Title: 40S ribosomal protein S11 (RPS11) in Sus scrofa

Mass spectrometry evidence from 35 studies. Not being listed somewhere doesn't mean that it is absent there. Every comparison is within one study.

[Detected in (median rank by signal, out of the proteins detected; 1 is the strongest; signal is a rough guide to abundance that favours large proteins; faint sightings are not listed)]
* pancreatic ductal organoids — no. 160 of 8300 (1 study)
* pancreas — no. 210 of 6500 (2 studies, 140 to 290)
* ileum — no. 190 of 3300 (1 study)
* distal colon — no. 230 of 3200 (1 study)
* cecum — no. 250 of 3500 (1 study)
* oocytes — no. 180 of 1700 (1 study)
* peripheral blood mononuclear cells — no. 250 of 2800 (1 study)
* jejunum — no. 290 of 3500 (1 study)
* IPEC-J2 cells (Sus scrofa with Salmonella enterica) — no. 260 of 2100 (1 study)
* pituitary gland — no. 490 of 6400 (1 study)
* liver — no. 420 of 3700 (2 studies, 330 to 500)
* proximal colon — no. 400 of 3500 (1 study)
* airway leukocytes — no. 340 of 2400 (1 study)
* duodenum — no. 420 of 3500 (1 study)
* granulosa cells — no. 480 of 3700 (2 studies, 470 to 480)
* IPEC-J2 cells — no. 380 of 2000 (1 study)
* bladder urothelium — no. 190 of 490 (1 study)
* articular cartilage — no. 200 of 520 (1 study)
* small intestine submucosa — no. 340 of 1300 (1 study)
* kidney — no. 540 of 3300 (1 study)
* jejunum (Sus scrofa domesticus with Porcine epidemic diarrhea virus) — no. 330 of 1300 (1 study)
* stomach fundus — no. 470 of 2400 (1 study)
* left ventricle — no. 690 of 5000 (1 study)
* jejunum — no. 360 of 1300 (1 study)
* right ventricle — no. 720 of 5000 (1 study)
* breast — no. 500 of 2200 (1 study)
* right atrium — no. 760 of 5200 (1 study)
* left atrium — no. 780 of 5200 (1 study)
* lung — no. 780 of 4200 (2 studies, 480 to 1100)
* longissimus dorsi muscle — no. 950 of 5100 (1 study)
* caudate nucleus — no. 1100 of 5100 (1 study)
* lung — no. 820 of 2800 (2 studies, 130 to 1500)
* anterior pituitary cells — no. 1400 of 6400 (1 study)
* vocal fold — no. 760 of 1600 (1 study)
* lung upper lobe — no. 1100 of 2900 (1 study)
* heart left ventricle — no. 1200 of 3500 (1 study)
* stomach pylorus — no. 1200 of 3000 (1 study)
* endometrium — no. 1500 of 5100 (1 study)
* skeletal muscle — no. 1200 of 3000 (1 study)
* cerebral cortex — no. 1500 of 4600 (1 study)
* lung lower lobe — no. 1200 of 3200 (1 study)
* heart — no. 1100 of 2400 (1 study)
* artery — no. 1300 of 2100 (1 study)

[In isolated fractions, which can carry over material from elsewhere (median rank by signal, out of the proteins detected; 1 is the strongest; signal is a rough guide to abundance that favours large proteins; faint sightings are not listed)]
* liver, microsomes — no. 88 of 1800 (1 study)
* stomach, extracellular matrix — no. 95 of 560 (1 study)
* liver, microsomes — no. 200 of 1600 (1 study)
* small intestine, extracellular matrix — no. 150 of 700 (1 study)
* small intestine, decellularized extracellular matrix — no. 200 of 730 (1 study)
* gastric parietal cells, tubulovesicles — no. 490 of 2400 (1 study)
* breast, decellularized extracellular matrix — no. 380 of 1300 (1 study)
* gastric parietal cells, stimulation-associated vesicles — no. 610 of 2400 (1 study)